## Serpin domain-containing protein (LOC396684), Sus scrofa

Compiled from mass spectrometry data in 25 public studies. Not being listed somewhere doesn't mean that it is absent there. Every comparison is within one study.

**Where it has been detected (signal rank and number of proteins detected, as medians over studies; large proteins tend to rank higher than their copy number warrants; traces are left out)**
• blood serum	no. 17 of 320 (1 study)
• distal colon	no. 150 of 3200 (1 study)
• lung upper lobe	no. 150 of 2900 (1 study)
• small intestine submucosa	no. 110 of 1300 (1 study)
• stomach pylorus	no. 190 of 3000 (1 study)
• proximal colon	no. 210 of 3500 (1 study)
• lung lower lobe	no. 220 of 3200 (1 study)
• vocal fold	no. 180 of 1600 (1 study)
• pituitary gland	no. 420 of 6400 (1 study)
• cerebrospinal fluid	no. 160 of 740 (1 study)
• lung	no. 380 of 4200 (2 studies, 58 to 710)
• duodenum	no. 400 of 3500 (1 study)
• cecum	no. 410 of 3500 (1 study)
• pancreas	no. 640 of 6000 (1 study)
• stomach fundus	no. 420 of 2400 (1 study)
• lung	no. 470 of 2800 (2 studies, 440 to 500)
• jejunum	no. 560 of 3500 (1 study)
• ileal contents	no. 180 of 270 (1 study)
• heart	no. 600 of 2400 (1 study)
• liver	no. 950 of 3700 (2 studies, 750 to 1100)
• breast	no. 810 of 2200 (1 study)
• heart left ventricle	no. 640 of 1300 (1 study)
• fermented sausage (Sus scrofa with Lactococcus lactis)	no. 850 of 1900 (1 study)
• kidney	no. 1700 of 3300 (1 study)
• skeletal muscle	no. 1700 of 3000 (1 study)
• endometrium	no. 2900 of 5100 (1 study)

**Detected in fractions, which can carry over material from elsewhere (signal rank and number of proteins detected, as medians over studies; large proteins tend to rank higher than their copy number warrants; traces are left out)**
• blood plasma, depleted of abundant proteins	no. 23 of 620 (2 studies, 21 to 25)
• blood serum, depleted of abundant proteins	no. 58 of 390 (1 study)

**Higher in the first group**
• backfat of Ningxiang barrow pigs | 240 days vs 60 days of age | 2.1-fold (n=3)

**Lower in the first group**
• decellularized extracellular matrix from pig vocal fold vs native vocal fold tissue of pig | decellularized vs native tissue | 9.9-fold (n=6)